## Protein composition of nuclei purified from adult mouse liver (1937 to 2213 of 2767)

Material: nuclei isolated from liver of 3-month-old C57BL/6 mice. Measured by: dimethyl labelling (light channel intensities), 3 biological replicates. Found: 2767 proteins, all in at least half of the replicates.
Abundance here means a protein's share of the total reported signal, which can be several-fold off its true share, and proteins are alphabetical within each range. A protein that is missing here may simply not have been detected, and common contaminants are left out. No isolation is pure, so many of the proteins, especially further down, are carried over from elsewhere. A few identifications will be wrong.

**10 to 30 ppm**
symbol,accession,usual location
Adhfe1,Q8R0N6,mitochondrion
Agl,F8VPN4,
Bcl7c,O08664,
Ccnh,Q61458,nucleus
Clasrp,Q8CFC7,nucleus and nucleoplasm
Dad1,P61804,endoplasmic reticulum
Myl1,P05977,
Nit2,Q9JHW2,cytoplasm
Rpl7l1,Q9D8M4,
Sec24d,Q6NXL1,
Serpina1e,Q00898,secreted
Serpinc1,P32261,secreted and extracellular space
Smpd4,Q6ZPR5,endoplasmic reticulum and Golgi
Spcs1,Q9D958,endoplasmic reticulum
Supt7l,Q9CZV5,nucleus
Tmed2,Q9R0Q3,cytoplasmic vesicle membrane and cytoplasmic vesicle
Usp10,P52479,cytoplasm and nucleus

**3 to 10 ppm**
gene name,protein id,usual location
Acad10,Q8K370,
Acd,Q5EE38,nucleus and chromosome
Acp6,Q8BP40,mitochondrion
Actr1a,P61164,cytoplasm and cytoskeleton
Adrm1,Q9JKV1,cytoplasm and nucleus
Ahsg,P29699,secreted
Akr1c13,Q8VC28,
Aldh16a1,Q571I9,
Arf1/Arf3/Arf2,P84078,Golgi and synapse
Arfgap2,Q99K28,cytoplasm and Golgi
Arid4b,A2CG63,nucleus
Asah1,Q9WV54,lysosome and secreted
Asgr1,P34927,membrane
Asph,Q8BSY0,endoplasmic reticulum and sarcoplasmic reticulum membrane
Atad3a,Q925I1,mitochondrion
Atg7,Q9D906,cytoplasm and preautophagosomal structure
Atp5mk,Q78IK2,mitochondrion
Atp6v1a,P50516,cytoplasm and cytosol
Auh,Q9JLZ3,mitochondrion
Babam2,Q8K3W0,cytoplasm and nucleus
Bag4,Q8CI61,cytoplasm
Baiap2,Q8BKX1,cytoplasm and membrane
Banp,Q8VBU8,nucleus and cytoplasm
Bbox1,Q924Y0,cytoplasm
Bche,Q03311,secreted
Bckdhb,Q6P3A8,mitochondrion
Bhmt2,Q91WS4,
Brcc3,P46737,nucleus and cytoplasm
Bsg,P18572,cell membrane and photoreceptor inner segment
Bud23,Q9CY21,nucleus and nucleoplasm
C1d,O35473,nucleus and cytoplasm
C1qb,P14106,secreted and cell surface
Ca2,P00920,cytoplasm and cell membrane
Cacul1,Q8R0X2,
Cacybp,Q9CXW3,nucleus and cytoplasm
Cap1,P40124,cell membrane
Capza1,P47753,cytoplasm and cytoskeleton
Cbx8,Q9QXV1,nucleus and chromosome
Ccdc86,Q9JJ89,nucleus and chromosome
Ccnl2,Q9JJA7,nucleus and nucleoplasm
Cdk13,Q69ZA1,nucleus
Cers2,Q924Z4,endoplasmic reticulum
Ces1c,P23953,endoplasmic reticulum
Cetn3,O35648,cytoplasm and cytoskeleton
Chd8,Q09XV5,nucleus
Clta,B1AWE0,
Clybl,Q8R4N0,mitochondrion
Cop1,Q9R1A8,nucleus and cytoplasm
Copg2,Q9QXK3,cytoplasm and cytosol
Coq9,Q8K1Z0,mitochondrion
Cpeb4,Q7TN98,cytoplasm and cell projection
Ctbp2,P56546,nucleus and synapse
Ctrb1,Q9CR35,secreted and extracellular space
Cttn,Q60598,cytoplasm and cytoskeleton
Cul4a,Q3TCH7,
Cyp3a25,O09158,endoplasmic reticulum and microsome membrane
Cyp4a10,O88833,endoplasmic reticulum and microsome membrane
Dcun1d1,Q9QZ73,nucleus and cytoplasm
Ddx10,Q80Y44,cytoplasm and nucleus
Ddx24,Q9ESV0,cytoplasm and nucleus
Denr,Q9CQJ6,cytoplasm
Derl1,Q99J56,endoplasmic reticulum
Dhx40,Q6PE54,
Dimt1,Q9D0D4,nucleus and nucleoplasm
Dnajc17,Q91WT4,cytoplasm and nucleus
Drap1,Q9D6N5,nucleus
Drg1,P32233,nucleus and cytoplasm
Dync1i2,O88487,cytoplasm and cytoskeleton
Eif1ax/Eif1a,Q8BMJ3,cytoplasm
Eif4e,P63073,cytoplasm and p-body
Ergic1,Q9DC16,endoplasmic reticulum and Golgi
F2,P19221,
Fads2,Q9Z0R9,endoplasmic reticulum
Fam50a,Q9WV03,nucleus
Fam91a1,Q3UVG3,Golgi and cytoplasmic vesicle
Fis1,Q9CQ92,mitochondrion and peroxisome
Fkbp8,O35465,mitochondrion
Foxp1,P58462,nucleus
G6pc1,P35576,endoplasmic reticulum
Gabpb1,Q00420,nucleus
Gamt,O35969,cell projection and microvillus
Gdi1,P50396,cytoplasm and Golgi
Gemin4,Q6P6L6,
Glod4,Q9CPV4,mitochondrion
Gnao1,P18872,cell membrane and membrane
Gosr2,O35166,Golgi and endoplasmic reticulum
Grm1,P97772,cell membrane and postsynaptic cell membrane
Gsta2,P10648,
Gstm2,P15626,cytoplasm
Gstm3,P19639,cytoplasm
Gstt2,Q61133,cytoplasm and cytosol
Gtf2e2,Q9D902,nucleus
Gtf2f1,Q3THK3,nucleus
Gtf2h2,Q9JIB4,nucleus
Gtf2h4,O70422,nucleus
Gtf3c5,Q8R2T8,nucleus
H2-D1/H2-L,P01899,membrane
Hao1,Q9WU19,peroxisome
Hexb,P20060,lysosome and cytoplasmic vesicle
Hint1,P70349,cytoplasm and nucleus
Hook1,Q8BIL5,cytoplasm and cytoskeleton
Hsd3b5,Q61694,endoplasmic reticulum and mitochondrion
Hspa13,Q8BM72,microsome and endoplasmic reticulum
Hspb8,Q9JK92,cytoplasm and nucleus
Htra2,Q9JIY5,mitochondrion
Iah1,Q9DB29,
Iars2,Q8BIJ6,mitochondrion
Idh3b,Q91VA7,
Ilk,O55222,cell junction and focal adhesion
Ing2,Q9ESK4,nucleus
Inip,Q3TXT3,nucleus
Ino80c,Q8BHA0,nucleus
Ints15,Q8BGA7,nucleus and chromosome
Ipo5,Q8BKC5,cytoplasm and nucleus
Irf2bp1,Q8R3Y8,nucleus
Isoc1,Q91V64,
Iyd,Q9DCX8,cell membrane and cytoplasmic vesicle membrane
Kdm5a,Q3UXZ9,nucleus and nucleolus
Kng1,O08677,secreted and extracellular space
Krr1,Q8BGA5,nucleus and nucleolus
Kyat1,Q8BTY1,cytoplasm and cytosol
Kynu,Q9CXF0,cytoplasm and cytosol
Lactb,Q9EP89,mitochondrion
Ldhd,Q7TNG8,mitochondrion
Lipa,Q9Z0M5,lysosome
Lpcat3,Q91V01,endoplasmic reticulum
Lrp1,Q91ZX7,cell membrane and membrane
Lrpap1,P55302,rough endoplasmic reticulum lumen and endoplasmic reticulum
Mcm5,P49718,nucleus and chromosome
Med22,Q62276,nucleus
Med30,Q9CQI9,nucleus
Med6,Q921D4,nucleus
Mgll,O35678,cytoplasm and cytosol
Mia2,Q91ZV0,endoplasmic reticulum
Morf4l1,P60762,nucleus
Mpc2,Q9D023,mitochondrion
Mrgbp,Q9DAT2,nucleus
Msh2,P43247,nucleus and chromosome
Mtx1,P47802,mitochondrion
Mydgf,Q9CPT4,secreted and endoplasmic reticulum
Myl11,P97457,
Nags,Q8R4H7,mitochondrion
Nap1l1,P28656,nucleus and cytoplasm
Napa,Q9DB05,cell membrane
Ndufa2,Q9CQ75,mitochondrion
Ndufa6,Q9CQZ5,mitochondrion
Ndufa9,Q9DC69,mitochondrion
Ndufb9,Q9CQJ8,mitochondrion
Ndufs3,Q9DCT2,mitochondrion
Ndufs8,Q8K3J1,mitochondrion
Ndufv2,Q9D6J6,mitochondrion
Nfs1,Q9Z1J3,mitochondrion
Nfya,P23708,nucleus
Nipbl,Q6KCD5,nucleus and chromosome
Nipsnap3b,Q9CQE1,cytoplasm and cytosol
Nkrf,Q8BY02,nucleus and nucleolus
Nme1,P15532,cytoplasm and nucleus
Nmi,O35309,cytoplasm and nucleus
Noc3l,Q8VI84,nucleus and nucleolus
Nol7,Q9D7Z3,nucleus and nucleolus
Nom1,Q3UFM5,nucleus and nucleolus
Nsa2,Q9CR47,nucleus and nucleolus
Nsfl1c,Q9CZ44,nucleus and Golgi
Pacsin2,Q9WVE8,cytoplasm and cytoskeleton
Papss2,O88428,
Parp12,Q8BZ20,nucleus and Golgi
Pck1,Q9Z2V4,cytoplasm and cytosol
Pcmtd1,P59913,cytoplasm and membrane
Pgrmc2,Q80UU9,membrane and nucleus
Picalm,Q7M6Y3,cell membrane and membrane
Pin4,Q9CWW6,nucleus and nucleolus
Pmpca,Q9DC61,mitochondrion
Pnp,P23492,cytoplasm
Polb,Q8K409,nucleus and cytoplasm
Polr1e,Q8K202,nucleus and nucleolus
Pop4,Q9CR08,nucleus and nucleolus
Prodh,Q9WU79,mitochondrion
Prps1,Q9D7G0,
Ptges3,Q9R0Q7,cytoplasm
Ptrh2,Q8R2Y8,mitochondrion
Pwp2,Q8BU03,nucleus and nucleolus
Q3TTL0,Q3TTL0,
Q922M7,Q922M7,nucleus
Rab10,P61027,cytoplasmic vesicle membrane and Golgi
Rab11fip5,Q8R361,cytoplasm and recycling endosome membrane
Rad50,P70388,nucleus and chromosome
Rbm12,Q8R4X3,nucleus
Rcc2,Q8BK67,nucleus and nucleolus
Rchy1,Q9CR50,nucleus and cytoplasm
Reep5,G3X8R0,
Rer1,Q9CQU3,Golgi
Rfc1,P35601,nucleus
Rfc5,Q9D0F6,nucleus
Rmdn1,Q9DCV4,cytoplasm and cytoskeleton
Rnh1,Q91VI7,cytoplasm and nucleus
Rpl22l1,Q9D7S7,
Rpp40,Q8R1F9,nucleus and nucleolus
Rrp1,P56183,nucleus and nucleolus
Rrp1b,Q91YK2,nucleus and nucleolus
Rrp7a,Q9D1C9,nucleus and nucleolus
S100a9,P31725,secreted and cytoplasm
Sbds,P70122,cytoplasm and nucleus
Scaf1,Q5U4C3,nucleus
Sepsecs,Q6P6M7,cytoplasm
Setd1a,E9PYH6,nucleus and chromosome
Sin3b,Q62141,nucleus
Slc25a15,Q9WVD5,mitochondrion
Slc37a4,Q9D1F9,
Slco1b2,Q9JJL3,cell membrane
Sntb2,Q61235,membrane and cytoplasmic vesicle
Spcs2,Q9CYN2,endoplasmic reticulum
Spice1,Q8C804,cytoplasm and cytoskeleton
Sqor,Q9R112,mitochondrion
Srcap,A0A087WQ44,
Ss18,Q62280,nucleus
Stard10,Q9JMD3,cell projection and cilium
Steep1,Q8VDP2,cytoplasm and endoplasmic reticulum
Stx18,Q8VDS8,endoplasmic reticulum and Golgi
Sult2a2,Q3UEP5,
Sun2,Q8BJS4,nucleus and endosome membrane
Supt20h,Q7TT00,
Tada2b,D3Z4Z0,
Taf13,P61216,nucleus
Taf5l,Q91WQ5,nucleus
Taf6l,Q8R2K4,nucleus
Tasor2,Q5DTT3,
Tbl2,Q9R099,
Tdrd3,Q91W18,cytoplasm and nucleus
Tent2,Q91YI6,cytoplasm and nucleus
Terf2,O35144,nucleus and chromosome
Thap12,Q9CUX1,
Tle5,P63002,nucleus
Tmbim6,Q9D2C7,endoplasmic reticulum
Tmed4,Q8R1V4,endoplasmic reticulum
Tmed5,Q9CXE7,endoplasmic reticulum and Golgi
Tmem19,Q91W52,membrane
Tmem97,Q8VD00,rough endoplasmic reticulum membrane and nucleus
Toe1,Q9D2E2,nucleus and nucleolus
Tomm70,Q9CZW5,mitochondrion
Trim33,Q99PP7,nucleus
Tsen34,Q8BMZ5,nucleus and nucleolus
Txndc12,Q9CQU0,endoplasmic reticulum
Ugt3a1,Q3UP75,membrane
Uqcrfs1,Q9CR68,mitochondrion
Uqcrq,Q9CQ69,mitochondrion
Urb2,E9Q7L1,
Usp3,Q91W36,nucleus and cytoplasm
Usp34,Q6ZQ93,
Utp6,Q8VCY6,nucleus and nucleolus
Vtn,P29788,secreted and extracellular space
Vwa8,Q8CC88,mitochondrion
Wiz,O88286,nucleus
Wrap53,Q8VC51,nucleus and cajal body
Xiap,Q60989,cytoplasm and nucleus
Yeats2,Q3TUF7,nucleus
Ythdf1,P59326,cytoplasm and p-body
Zbtb7a,O88939,nucleus
Zcchc17,Q9ESX4,nucleus and nucleolus
Zeb2,Q9R0G7,nucleus and chromosome
Znf131,Q8K3J5,nucleus